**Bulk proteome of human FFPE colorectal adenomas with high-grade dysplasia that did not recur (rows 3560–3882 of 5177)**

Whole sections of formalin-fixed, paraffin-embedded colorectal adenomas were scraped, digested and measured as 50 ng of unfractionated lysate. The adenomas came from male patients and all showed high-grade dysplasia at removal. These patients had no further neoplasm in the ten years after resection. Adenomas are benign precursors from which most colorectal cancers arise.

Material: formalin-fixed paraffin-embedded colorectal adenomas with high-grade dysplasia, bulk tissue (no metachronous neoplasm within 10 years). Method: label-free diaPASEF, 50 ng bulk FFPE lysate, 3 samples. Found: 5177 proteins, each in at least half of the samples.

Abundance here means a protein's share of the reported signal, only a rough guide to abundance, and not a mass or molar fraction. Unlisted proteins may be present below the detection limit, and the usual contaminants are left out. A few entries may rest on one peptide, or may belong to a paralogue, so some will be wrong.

Rank	Gene	Protein id	Protein	Share (ppm)	Detected in
3560	SKIC8	Q9GZS3	Superkiller complex protein 8	29	3/3
3561	NES	P48681	Nestin	29	3/3
3562	CUX1	P39880	Homeobox protein cut-like 1	29	3/3
3563	MFSD1	Q9H3U5	Lysosomal dipeptide transporter MFSD1	29	3/3
3564	MAN1A1	P33908	Mannosyl-oligosaccharide 1,2-alpha-mannosidase IA	29	3/3
3565	AGPAT2	O15120	1-acyl-sn-glycerol-3-phosphate acyltransferase beta	29	3/3
3566	OS9	Q13438	Protein OS-9	29	3/3
3567	COPS6	Q7L5N1	COP9 signalosome complex subunit 6	29	3/3
3568	TMEM245	Q9H330	Transmembrane protein 245	29	3/3
3569	KIFC1	Q9BW19	Kinesin-like protein KIFC1	29	3/3
3570	SLC38A10	Q9HBR0	Solute carrier family 38 member 10	29	3/3
3571	NBAS	A2RRP1	NBAS subunit of NRZ tethering complex	29	3/3
3572	POM121C	A8CG34	Nuclear envelope pore membrane protein POM 121C	29	3/3
3573	TAF15	Q92804	TATA-binding protein-associated factor 2N	29	3/3
3574	PNPLA6	Q8IY17	Patatin-like phospholipase domain-containing protein 6	29	3/3
3575	MSI2	Q96DH6	RNA-binding protein Musashi homolog 2	29	3/3
3576	SGSM3	Q96HU1	Small G protein signaling modulator 3	29	3/3
3577	FAM98C	Q17RN3	Protein FAM98C	29	3/3
3578	HDDC3	Q8N4P3	Guanosine-3',5'-bis(diphosphate) 3'-pyrophosphohydrolase MESH1	29	3/3
3579	KEAP1	Q14145	Kelch-like ECH-associated protein 1	29	3/3
3580	KIF1C	O43896	Kinesin-like protein KIF1C	29	3/3
3581	GYS1	P13807	Glycogen [starch] synthase, muscle	29	3/3
3582	BAK1	Q16611	Bcl-2 homologous antagonist/killer	29	3/3
3583	NFKB2	Q00653	Nuclear factor NF-kappa-B p100 subunit	29	3/3
3584	STK4	Q13043	Serine/threonine-protein kinase 4	29	3/3
3585	RABIF	P47224	Guanine nucleotide exchange factor MSS4	29	3/3
3586	SMCHD1	A6NHR9	Structural maintenance of chromosomes flexible hinge domain-containing protein 1	29	3/3
3587	DDX20	Q9UHI6	Probable ATP-dependent RNA helicase DDX20	29	3/3
3588	BRD3	Q15059	Bromodomain-containing protein 3	29	3/3
3589	RAB11FIP1	Q6WKZ4	Rab11 family-interacting protein 1	29	3/3
3590	FBLN2	P98095	Fibulin-2	29	3/3
3591	RHEB	Q15382	GTP-binding protein Rheb	29	3/3
3592	ZDHHC13	Q8IUH4	Palmitoyltransferase ZDHHC13	29	3/3
3593	PIGK	Q92643	GPI-anchor transamidase	29	3/3
3594	SLC25A33	Q9BSK2	Solute carrier family 25 member 33	29	3/3
3595	SLC25A22	Q9H936	Mitochondrial glutamate carrier 1	29	3/3
3596	WARS2	Q9UGM6	Tryptophan--tRNA ligase, mitochondrial	29	3/3
3597	MON2	Q7Z3U7	Protein MON2 homolog	29	3/3
3598	PFKFB4	Q16877	6-phosphofructo-2-kinase/fructose-2,6-bisphosphatase 4	29	2/3
3599	H0Y626	H0Y626	RING-type E3 ubiquitin transferase	29	3/3
3600	RABGAP1	Q9Y3P9	Rab GTPase-activating protein 1	29	3/3
3601	CBX8	Q9HC52	Chromobox protein homolog 8	28	3/3
3602	CIAO2B	Q9Y3D0	Cytosolic iron-sulfur assembly component 2B	28	3/3
3603	ATXN2	Q99700	Ataxin-2	28	3/3
3604	THUMPD3	Q9BV44	tRNA (guanine(6)-N(2))-methyltransferase THUMP3	28	3/3
3605	YTHDF3	Q7Z739	YTH domain-containing family protein 3	28	3/3
3606	NUBP2	Q9Y5Y2	Cytosolic Fe-S cluster assembly factor NUBP2	28	3/3
3607	URI1	O94763	Unconventional prefoldin RPB5 interactor 1	28	3/3
3608	LZTFL1	Q9NQ48	Leucine zipper transcription factor-like protein 1	28	3/3
3609	DGAT1	O75907	Diacylglycerol O-acyltransferase 1	28	3/3
3610	MKKS	Q9HB66	Alternative protein MKKS	28	3/3
3611	SUN1	O94901	SUN domain-containing protein 1	28	3/3
3612	IGF2R	P11717	Cation-independent mannose-6-phosphate receptor	28	3/3
3613	FARS2	O95363	Phenylalanine--tRNA ligase, mitochondrial	28	3/3
3614	SNRNP27	Q8WVK2	U4/U6.U5 small nuclear ribonucleoprotein 27 kDa protein	28	3/3
3615	SFXN4	Q6P4A7	Sideroflexin-4	28	3/3
3616	TOR1A	O14656	Torsin-1A	28	3/3
3617	SPNS1	Q9H2V7	Protein spinster homolog 1	28	3/3
3618	VIPAS39	G3V4K3	Spermatogenesis-defective protein 39 homolog	28	3/3
3619	PRKAB1	Q9Y478	5'-AMP-activated protein kinase subunit beta-1	28	3/3
3620	HDDC2	Q7Z4H3	5'-deoxynucleotidase HDDC2	28	3/3
3621	IGHV3OR16-9	A0A0B4J2B5	Immunoglobulin heavy variable 3/OR16-9 (non-functional)	28	3/3
3622	ENDOG	Q14249	Endonuclease G, mitochondrial	28	3/3
3623	BCAR1	P56945	Breast cancer anti-estrogen resistance protein 1	28	3/3
3624	TIMM50	Q3ZCQ8	Mitochondrial import inner membrane translocase subunit TIM50	28	3/3
3625	CNNM4	Q6P4Q7	Metal transporter CNNM4	28	3/3
3626	TMEM30A	Q9NV96	Cell cycle control protein 50A	28	3/3
3627	ADAP1	O75689	Arf-GAP with dual PH domain-containing protein 1	28	3/3
3628	RAD18	Q9NS91	E3 ubiquitin-protein ligase RAD18	28	3/3
3629	EXOC2	Q96KP1	Exocyst complex component 2	28	3/3
3630	TBCE	Q15813	Tubulin-specific chaperone E	28	3/3
3631	SYTL1	Q8IYJ3	Synaptotagmin-like protein 1	28	3/3
3632	CLC	Q05315	Galectin-10	28	3/3
3633	DHX29	Q7Z478	ATP-dependent RNA helicase DHX29	28	3/3
3634	CASP8	Q14790	Caspase-8	28	3/3
3635	CEMIP2	Q9UHN6	Cell surface hyaluronidase CEMIP2	28	3/3
3636	TXNRD2	A0A0U1RQX0	Thioredoxin reductase 2	28	3/3
3637	GTF2B	Q00403	Transcription initiation factor IIB	28	3/3
3638	RBM27	Q9P2N5	RNA-binding protein 27	28	3/3
3639	ANK3	Q12955	Ankyrin-3	28	3/3
3640	SEPTIN1	J3KNL2	Septin	28	3/3
3641	SPINT2	O43291	Kunitz-type protease inhibitor 2	28	3/3
3642	ERLEC1	Q96DZ1	Endoplasmic reticulum lectin 1	28	3/3
3643	POLR3C	Q9BUI4	DNA-directed RNA polymerase III subunit RPC3	28	3/3
3644	HECTD1	Q9ULT8	E3 ubiquitin-protein ligase HECTD1	28	3/3
3645	RBM33	Q96EV2	RNA-binding protein 33	28	3/3
3646	ZBTB21	Q9ULJ3	Zinc finger and BTB domain-containing protein 21	28	3/3
3647	WNK2	Q9Y3S1	Serine/threonine-protein kinase WNK2	28	3/3
3648	LYPLA2	O95372	Acyl-protein thioesterase 2	28	3/3
3649	SCRN1	Q12765	Secernin-1	28	3/3
3650	DCAKD	Q8WVC6	Dephospho-CoA kinase domain-containing protein	28	3/3
3651	ARRB1	P49407	Beta-arrestin-1	28	3/3
3652	PATL1	Q86TB9	Protein PAT1 homolog 1	28	3/3
3653	SKIC3	Q6PGP7	Superkiller complex protein 3	28	3/3
3654	QPCT	Q16769	Glutaminyl-peptide cyclotransferase	28	3/3
3655	C8orf33	Q9H7E9	UPF0488 protein C8orf33	28	3/3
3656	SPATS2L	Q9NUQ6	SPATS2-like protein	28	3/3
3657	ODR4	Q5SWX8	Protein odr-4 homolog	28	3/3
3658	BCR	P11274	Breakpoint cluster region protein	28	3/3
3659	RETSAT	Q6NUM9	All-trans-retinol 13,14-reductase	28	3/3
3660	MFF	Q9GZY8	Mitochondrial fission factor	28	3/3
3661	OGT	O15294	UDP-N-acetylglucosamine--peptide N-acetylglucosaminyltransferase 110 kDa subunit	28	3/3
3662	CRYAB	P02511	Alpha-crystallin B chain	28	2/3
3663	METTL3	Q86U44	N(6)-adenosine-methyltransferase catalytic subunit METTL3	28	3/3
3664	UNG	P13051	Uracil-DNA glycosylase	28	3/3
3665	NIFK	Q9BYG3	MKI67 FHA domain-interacting nucleolar phosphoprotein	28	3/3
3666	TACC2	O95359	Transforming acidic coiled-coil-containing protein 2	28	3/3
3667	DSC2	Q02487	Desmocollin-2	28	3/3
3668	ZFR	Q96KR1	Zinc finger RNA-binding protein	28	3/3
3669	DBN1	Q16643	Drebrin	28	3/3
3670	MOV10	Q9HCE1	Helicase MOV-10	27	3/3
3671	MUC4	A0A0G2JM16	Mucin 4, cell surface associated	27	3/3
3672	MAGED2	Q9UNF1	Melanoma-associated antigen D2	27	3/3
3673	WWP2	O00308	NEDD4-like E3 ubiquitin-protein ligase WWP2	27	3/3
3674	PUM1	Q14671	Pumilio homolog 1	27	3/3
3675	WAS	P42768	Actin nucleation-promoting factor WAS	27	3/3
3676	GALNT8	Q9NY28	Probable polypeptide N-acetylgalactosaminyltransferase 8	27	3/3
3677	PANK2	Q9BZ23	Pantothenate kinase 2, mitochondrial	27	3/3
3678	PRRC1	Q96M27	Protein PRRC1	27	3/3
3679	AATF	Q9NY61	Protein AATF	27	3/3
3680	VPS11	A0A087WXL6		27	3/3
3681	DHRS7B	Q6IAN0	Dehydrogenase/reductase SDR family member 7B	27	3/3
3682	ZMPSTE24	O75844	CAAX prenyl protease 1 homolog	27	3/3
3683	LRRC57	Q8N9N7	Leucine-rich repeat-containing protein 57	27	3/3
3684	STRN3	Q13033	Striatin-3	27	3/3
3685	MINPP1	Q9UNW1	Multiple inositol polyphosphate phosphatase 1	27	3/3
3686	SNX17	Q15036	Sorting nexin-17	27	3/3
3687	PCTP	Q9UKL6	Phosphatidylcholine transfer protein	27	2/3
3688	PPL	O60437	Periplakin	27	3/3
3689	FOCAD	Q5VW36	Focadhesin	27	3/3
3690	NGDN	Q8NEJ9	Neuroguidin	27	3/3
3691	CD82	P27701	CD82 antigen	27	3/3
3692	DFFA	O00273	DNA fragmentation factor subunit alpha	27	3/3
3693	REPIN1	Q9BWE0	DNA-binding protein REPIN1	27	3/3
3694	TPPP3	Q9BW30	Tubulin polymerization-promoting protein family member 3	27	3/3
3695	TMEM263	Q8WUH6	Transmembrane protein 263	27	3/3
3696	ANKRD17	O75179	Ankyrin repeat domain-containing protein 17	27	3/3
3697	TXN2	Q99757	Thioredoxin, mitochondrial	27	3/3
3698	NDUFA11	Q86Y39	NADH dehydrogenase [ubiquinone] 1 alpha subcomplex subunit 11	27	3/3
3699	USP8	P40818	Ubiquitin carboxyl-terminal hydrolase 8	27	3/3
3700	MT-ND5	P03915	NADH-ubiquinone oxidoreductase chain 5	27	3/3
3701	STAT2	P52630	Signal transducer and activator of transcription 2	27	3/3
3702	HERC4	Q5GLZ8	Probable E3 ubiquitin-protein ligase HERC4	27	3/3
3703	ZNF706	Q9Y5V0	Zinc finger protein 706	27	3/3
3704	SYNPO2	Q9UMS6	Synaptopodin-2	27	3/3
3705	CYBB	P04839	NADPH oxidase 2	27	3/3
3706	DDX10	Q13206	Probable ATP-dependent RNA helicase DDX10	27	3/3
3707	LUZP1	Q86V48	Leucine zipper protein 1	27	3/3
3708	MCEE	Q96PE7	Methylmalonyl-CoA epimerase, mitochondrial	27	3/3
3709	NELFCD	Q8IXH7	Negative elongation factor C/D	27	3/3
3710	GRWD1	Q9BQ67	Glutamate-rich WD repeat-containing protein 1	27	3/3
3711	OTOL1	A6NHN0	Otolin-1	27	2/3
3712	MIER1	Q8N108	Mesoderm induction early response protein 1	27	3/3
3713	HAX1	O00165	HCLS1-associated protein X-1	27	3/3
3714	YTHDC2	Q9H6S0	3'-5' RNA helicase YTHDC2	27	3/3
3715	MICAL3	Q7RTP6	[F-actin]-monooxygenase MICAL3	27	3/3
3716	FNBP1L	Q5T0N5	Formin-binding protein 1-like	27	3/3
3717	PLSCR1	O15162	Phospholipid scramblase 1	27	3/3
3718	AKAP9	Q99996	A-kinase anchor protein 9	27	3/3
3719	CDC42EP4	Q9H3Q1	Cdc42 effector protein 4	27	3/3
3720	BST2	Q10589	Bone marrow stromal antigen 2	27	2/3
3721	ACYP2	P14621	Acylphosphatase-2	27	3/3
3722	TBC1D2	Q9BYX2	TBC1 domain family member 2A	27	3/3
3723	PCSK1	P29120	Neuroendocrine convertase 1	27	2/3
3724	STAG1	Q8WVM7	Cohesin subunit SA-1	27	3/3
3725	KANK2	Q63ZY3	KN motif and ankyrin repeat domain-containing protein 2	27	3/3
3726	GCC2	Q8IWJ2	GRIP and coiled-coil domain-containing protein 2	27	3/3
3727	INTS11	Q5TA45	Integrator complex subunit 11	27	3/3
3728	LRATD1	Q96KN4	Protein LRATD1	27	3/3
3729	MAPK14	Q16539	Mitogen-activated protein kinase 14	27	3/3
3730	B3GAT3	O94766	Galactosylgalactosylxylosylprotein 3-beta-glucuronosyltransferase 3	27	3/3
3731	GHDC	Q8N2G8	GH3 domain-containing protein	27	3/3
3732	BASP1	P80723	Brain acid soluble protein 1	27	3/3
3733	CCZ1B	P86790	Vacuolar fusion protein CCZ1 homolog B	27	3/3
3734	NOP53	Q9NZM5	Ribosome biogenesis protein NOP53	27	3/3
3735	TBC1D5	Q92609	TBC1 domain family member 5	27	3/3
3736	ME3	Q16798	NADP-dependent malic enzyme, mitochondrial	27	3/3
3737	SLC27A1	Q6PCB7	Long-chain fatty acid transport protein 1	27	3/3
3738	DMTN	Q08495	Dematin	27	3/3
3739	TMEM177	Q53S58	Transmembrane protein 177	27	3/3
3740	MRPS9	P82933	Small ribosomal subunit protein uS9m	27	3/3
3741	ISY1	Q9ULR0	Pre-mRNA-splicing factor ISY1 homolog	27	3/3
3742	TOM1L1	I3L3T4	Target of myb1 like 1 membrane trafficking protein	27	3/3
3743	ARHGAP26	Q9UNA1	Rho GTPase-activating protein 26	27	3/3
3744	SEL1L	Q9UBV2	Protein sel-1 homolog 1	27	3/3
3745	CRAT	P43155	Carnitine O-acetyltransferase	27	3/3
3746	TUBGCP3	Q96CW5	Gamma-tubulin complex component 3	27	3/3
3747	DPYSL4	O14531	Dihydropyrimidinase-related protein 4	27	3/3
3748	MB	P02144	Myoglobin	27	3/3
3749	RNF40	O75150	E3 ubiquitin-protein ligase BRE1B	26	3/3
3750	FHOD1	Q9Y613	FH1/FH2 domain-containing protein 1	26	2/3
3751	P3H1	Q32P28	Prolyl 3-hydroxylase 1	26	3/3
3752	GPN1	Q9HCN4	GPN-loop GTPase 1	26	3/3
3753	CHMP4A	Q9BY43	Charged multivesicular body protein 4a	26	3/3
3754	KIF21B	O75037	Kinesin-like protein KIF21B	26	3/3
3755	RPS19BP1	Q86WX3	Active regulator of SIRT1	26	3/3
3756	CRLF3	Q8IUI8	Cytokine receptor-like factor 3	26	3/3
3757	FAM193A	A0A1B0GVL4		26	2/3
3758	RIOX2	Q8IUF8	Ribosomal oxygenase 2	26	3/3
3759	HLA-DQB1	P01920	HLA class II histocompatibility antigen, DQ beta 1 chain	26	2/3
3760	RTKN	Q9BST9	Rhotekin	26	3/3
3761	PFDN4	Q9NQP4	Prefoldin subunit 4	26	3/3
3762	RSF1	Q96T23	Remodeling and spacing factor 1	26	3/3
3763	SMG1	Q96Q15	Serine/threonine-protein kinase SMG1	26	3/3
3764	SRA1	Q9HD15	Steroid receptor RNA activator 1	26	3/3
3765	STIM1	Q13586	Stromal interaction molecule 1	26	3/3
3766	COPS8	Q99627	COP9 signalosome complex subunit 8	26	3/3
3767	TOMM6	Q96B49	Mitochondrial import receptor subunit TOM6 homolog	26	3/3
3768	ALDH1A3	P47895	Retinaldehyde dehydrogenase 3	26	2/3
3769	GABPA	Q06546	GA-binding protein alpha chain	26	3/3
3770	CLIP1	P30622	CAP-Gly domain-containing linker protein 1	26	3/3
3771	PDLIM2	Q96JY6	PDZ and LIM domain protein 2	26	3/3
3772	SARG	Q9BW04	Specifically androgen-regulated gene protein	26	3/3
3773	RMDN1	Q96DB5	Regulator of microtubule dynamics protein 1	26	3/3
3774	SLX9	Q9NSI2	Ribosome biogenesis protein SLX9 homolog	26	3/3
3775	BORCS6	Q96GS4	BLOC-1-related complex subunit 6	26	3/3
3776	MICAL2	O94851	[F-actin]-monooxygenase MICAL2	26	3/3
3777	SIRT2	Q8IXJ6	NAD-dependent protein deacetylase sirtuin-2	26	3/3
3778	ITGAM	P11215	Integrin alpha-M	26	3/3
3779	TANK	Q92844	TRAF family member-associated NF-kappa-B activator	26	3/3
3780	PDGFRB	P09619	Platelet-derived growth factor receptor beta	26	3/3
3781	MORC2	Q9Y6X9	ATPase MORC2	26	3/3
3782	CPS1	P31327	Carbamoyl-phosphate synthase [ammonia], mitochondrial	26	3/3
3783	CILP	O75339	Cartilage intermediate layer protein 1	26	3/3
3784	COQ4	Q9Y3A0	Ubiquinone biosynthesis protein COQ4 homolog, mitochondrial	26	3/3
3785	LRRFIP2	Q9Y608	Leucine-rich repeat flightless-interacting protein 2	26	3/3
3786	NRDC	O43847	Nardilysin	26	3/3
3787	MIOS	Q9NXC5	GATOR2 complex protein MIOS	26	3/3
3788	DPP9	Q86TI2	Dipeptidyl peptidase 9	26	3/3
3789	ITGA5	P08648	Integrin alpha-5	26	2/3
3790	NOXO1	Q8NFA2	NADPH oxidase organizer 1	26	3/3
3791	FKBP5	Q13451	Peptidyl-prolyl cis-trans isomerase FKBP5	26	3/3
3792	PHF8	Q9UPP1	Histone lysine demethylase PHF8	26	3/3
3793	NGLY1	Q96IV0	Peptide-N(4)-(N-acetyl-beta-glucosaminyl)asparagine amidase	26	3/3
3794	POP1	Q99575	Ribonucleases P/MRP protein subunit POP1	26	3/3
3795	PTK2	E7ESA6	Focal adhesion kinase 1	26	3/3
3796	DOCK6	Q96HP0	Dedicator of cytokinesis protein 6	26	3/3
3797	RCL1	Q9Y2P8	RNA 3'-terminal phosphate cyclase-like protein	26	3/3
3798	TOR1AIP2	Q8NFQ8	Torsin-1A-interacting protein 2	26	2/3
3799	TC2N	Q8N9U0	Tandem C2 domains nuclear protein	26	3/3
3800	ARL6IP4	Q66PJ3	ADP-ribosylation factor-like protein 6-interacting protein 4	26	3/3
3801	USE1	Q9NZ43	Vesicle transport protein USE1	26	3/3
3802	TFB1M	Q8WVM0	Dimethyladenosine transferase 1, mitochondrial	26	3/3
3803	CTR9	Q6PD62	RNA polymerase-associated protein CTR9 homolog	26	3/3
3804	PPIL2	Q13356	RING-type E3 ubiquitin-protein ligase PPIL2	26	3/3
3805	INTS1	Q8N201	Integrator complex subunit 1	26	3/3
3806	OTC	P00480	Ornithine transcarbamylase, mitochondrial	26	2/3
3807	BIVM-ERCC5	R4GMW8	DNA excision repair protein ERCC-5	26	3/3
3808	SAMD1	Q6SPF0	Sterile alpha motif domain-containing protein 1	26	3/3
3809	AP3D1	O14617	AP-3 complex subunit delta-1	25	3/3
3810	ALDH1L1	O75891	Cytosolic 10-formyltetrahydrofolate dehydrogenase	25	3/3
3811	DYSF	O75923	Dysferlin	25	3/3
3812	RAPGEF6	Q8TEU7	Rap guanine nucleotide exchange factor 6	25	3/3
3813	ARMC6	Q6NXE6	Armadillo repeat-containing protein 6	25	3/3
3814	ATG9A	Q7Z3C6	Autophagy-related protein 9A	25	3/3
3815	GPCPD1	Q9NPB8	Glycerophosphocholine phosphodiesterase GPCPD1	25	3/3
3816	NHERF2	Q15599	Na(+)/H(+) exchange regulatory cofactor NHE-RF2	25	3/3
3817	PHKG2	P15735	Phosphorylase b kinase gamma catalytic chain, liver/testis isoform	25	3/3
3818	RPUSD2	Q8IZ73	Pseudouridylate synthase RPUSD2	25	3/3
3819	IRS2	Q9Y4H2	Insulin receptor substrate 2	25	3/3
3820	PLOD1	Q02809	Procollagen-lysine,2-oxoglutarate 5-dioxygenase 1	25	3/3
3821	NRCAM	Q92823	Neuronal cell adhesion molecule	25	3/3
3822	UBA5	Q9GZZ9	Ubiquitin-like modifier-activating enzyme 5	25	3/3
3823	MCMBP	Q9BTE3	Mini-chromosome maintenance complex-binding protein	25	3/3
3824	KIAA1671	Q9BY89	Uncharacterized protein KIAA1671	25	3/3
3825	NSA2	O95478	Ribosome biogenesis protein NSA2 homolog	25	3/3
3826	SMAD9	O15198	Mothers against decapentaplegic homolog 9	25	3/3
3827	RAB4B	P61018	Ras-related protein Rab-4B	25	3/3
3828	RAB23	Q9ULC3	Ras-related protein Rab-23	25	3/3
3829	GAL3ST2	Q9H3Q3	Galactose-3-O-sulfotransferase 2	25	3/3
3830	ABCF2	Q9UG63	ATP-binding cassette sub-family F member 2	25	3/3
3831	MPG	P29372	DNA-3-methyladenine glycosylase	25	3/3
3832	MAPK1IP1L	Q8NDC0	MAPK-interacting and spindle-stabilizing protein-like	25	3/3
3833	ZNF638	Q14966	Zinc finger protein 638	25	3/3
3834	MCL1	Q07820	Induced myeloid leukemia cell differentiation protein Mcl-1	25	3/3
3835	HMG20A	Q9NP66	High mobility group protein 20A	25	3/3
3836	NEMP1	O14524	Nuclear envelope integral membrane protein 1	25	3/3
3837	AHCTF1	Q8WYP5	Protein ELYS	25	3/3
3838	TIGAR	Q9NQ88	Fructose-2,6-bisphosphatase TIGAR	25	3/3
3839	CEMIP	Q8WUJ3	Cell migration-inducing and hyaluronan-binding protein	25	3/3
3840	CEP170B	Q9Y4F5	Centrosomal protein of 170 kDa protein B	25	3/3
3841	ARFGEF3	Q5TH69	Brefeldin A-inhibited guanine nucleotide-exchange protein 3	25	3/3
3842	LMAN2L	Q9H0V9	VIP36-like protein	25	2/3
3843	CDK19	Q9BWU1	Cyclin-dependent kinase 19	25	3/3
3844	DENND10	Q8TCE6	DENN domain-containing protein 10	25	3/3
3845	ACTR1A	P61163	Alpha-centractin	25	3/3
3846	NXF1	E9PIN3	Nuclear RNA export factor 1	25	3/3
3847	EFNB1	P98172	Ephrin-B1	25	3/3
3848	FILIP1L	Q4L180	Filamin A-interacting protein 1-like	25	3/3
3849	TMEM87A	Q8NBN3	Transmembrane protein 87A	25	3/3
3850	NSUN5	Q96P11	28S rRNA (cytosine-C(5))-methyltransferase	25	3/3
3851	UQCC4	Q4G0I0	Ubiquinol-cytochrome c reductase complex assembly factor 4	25	2/3
3852	NELFE	P18615	Negative elongation factor E	25	3/3
3853	PTP4A1	Q93096	Protein tyrosine phosphatase type IVA 1	25	3/3
3854	COG7	P83436	Conserved oligomeric Golgi complex subunit 7	25	3/3
3855	RAE1	E9PQ57	Rae1 protein homolog	25	3/3
3856	TBC1D10A	Q9BXI6	TBC1 domain family member 10A	25	3/3
3857	MT-CYB	P00156	Cytochrome b	25	3/3
3858	POLG	P54098	DNA polymerase subunit gamma-1	25	3/3
3859	CAPN9	O14815	Calpain-9	25	2/3
3860	CUL2	Q13617	Cullin-2	25	3/3
3861	EXOC7	Q9UPT5	Exocyst complex component 7	25	3/3
3862	IFITM3	Q01628	Interferon-induced transmembrane protein 3	25	3/3
3863	DDX28	Q9NUL7	Probable ATP-dependent RNA helicase DDX28	25	3/3
3864	GSTM2	P28161	Glutathione S-transferase Mu 2	25	3/3
3865	STK26	Q9P289	Serine/threonine-protein kinase 26	25	3/3
3866	ANKRD28	O15084	Serine/threonine-protein phosphatase 6 regulatory ankyrin repeat subunit A	25	3/3
3867	NT5C2	P49902	Cytosolic purine 5'-nucleotidase	25	3/3
3868	DDX52	Q9Y2R4	Probable ATP-dependent RNA helicase DDX52	25	3/3
3869	DGKA	P23743	Diacylglycerol kinase alpha	25	2/3
3870	SFT2D2	O95562	Vesicle transport protein SFT2B	25	3/3
3871	TRIM47	Q96LD4	E3 ubiquitin-protein ligase TRIM47	25	3/3
3872	LRP10	Q7Z4F1	Low-density lipoprotein receptor-related protein 10	25	3/3
3873	INIP	Q9NRY2	SOSS complex subunit C	25	3/3
3874	PI4KB	Q9UBF8	Phosphatidylinositol 4-kinase beta	25	3/3
3875	RING1	Q06587	E3 ubiquitin-protein ligase RING1	25	3/3
3876	CHCHD2	Q9Y6H1	Coiled-coil-helix-coiled-coil-helix domain-containing protein 2	24	3/3
3877	ITIH5	Q86UX2	Inter-alpha-trypsin inhibitor heavy chain H5	24	2/3
3878	HSD17B11	Q8NBQ5	Estradiol 17-beta-dehydrogenase 11	24	3/3
3879	NIPBL	Q6KC79	Nipped-B-like protein	24	3/3
3880	FMNL1	O95466	Formin-like protein 1	24	3/3
3881	NUB1	Q9Y5A7	NEDD8 ultimate buster 1	24	3/3
3882	ANKRD22	Q5VYY1	Ankyrin repeat domain-containing protein 22	24	3/3